**Arabidopsis thaliana Serine/threonine protein phosphatase 2A 59 kDa regulatory subunit B' gamma isoform (B'GAMMA)**

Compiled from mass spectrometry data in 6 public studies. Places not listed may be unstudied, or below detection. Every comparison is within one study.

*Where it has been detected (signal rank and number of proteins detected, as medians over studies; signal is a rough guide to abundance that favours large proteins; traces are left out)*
embryo: no. 550 of 1900 (1 study)
root: no. 4500 of 7800 (2 studies, 4000 to 5000)
whole plant: no. 5600 of 10000 (1 study)

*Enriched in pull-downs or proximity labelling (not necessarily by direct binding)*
CASP1-TurboID vs cytosolic TurboID — streptavidin pull-downs from roots of Arabidopsis thaliana seedlings fed biotin — quantified only in CASP1-TurboID (n=3)

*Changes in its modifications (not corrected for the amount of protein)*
K481 ubiquitination (K-ε-GG) (Q8RW96): dexamethasone (10 µM, 6 h, VND7 induction) vs mock, in VND7-VP16-GR line — 10-day-old Arabidopsis thaliana seedlings — 2.1× lower (n=4)